Title: Schizosaccharomyces pombe UPF0400 protein C337.03 (SPBC337.03)

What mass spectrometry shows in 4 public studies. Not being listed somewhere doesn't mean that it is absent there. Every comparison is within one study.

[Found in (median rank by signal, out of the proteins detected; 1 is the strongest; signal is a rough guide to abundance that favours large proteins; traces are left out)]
cultured cells — #1600 of 2400 (3 studies, 1400 to 1800)

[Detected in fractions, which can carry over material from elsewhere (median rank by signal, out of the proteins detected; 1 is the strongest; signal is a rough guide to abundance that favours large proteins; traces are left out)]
cultured cells, culture medium — #790 of 2800 (1 study)

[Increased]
fission yeast p41-nmt1:slp1 cells grown in EMM; thiamine (4 h, slp1 repression) vs 0 h: 1.5× (n=4)
fission yeast p41-nmt1:slp1 cells grown in EMM; thiamine (6 h, slp1 repression) vs 0 h: 1.5× (n=4)